## Zymomonas mobilis ZMO1671, Uncharacterized protein

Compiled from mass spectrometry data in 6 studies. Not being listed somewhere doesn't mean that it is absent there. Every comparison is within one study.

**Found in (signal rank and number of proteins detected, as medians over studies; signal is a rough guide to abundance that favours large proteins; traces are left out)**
cultured cells: no. 790 of 1500 (6 studies, 700 to 930)

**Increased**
cellobiose-adapted growth vs glucose growth — cell pellets of Zymomonas mobilis ZM4 expressing Caulobacter crescentus glycosyl hydrolase GH3 — 2.4× (n=3)
sucrose-adapted growth vs glucose growth — cell pellets of Zymomonas mobilis ZM4 expressing Caulobacter crescentus glycosyl hydrolase GH3 — 1.9× (n=3)

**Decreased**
oxygen exposure for 120 min vs anaerobic time zero — Zymomonas mobilis ZM4 cultures in minimal glucose medium — 1.6× (n=3)
0.15 M isobutanol vs untreated minimal medium — Zymomonas mobilis ZM4 cultures grown anaerobically — 2× (n=4)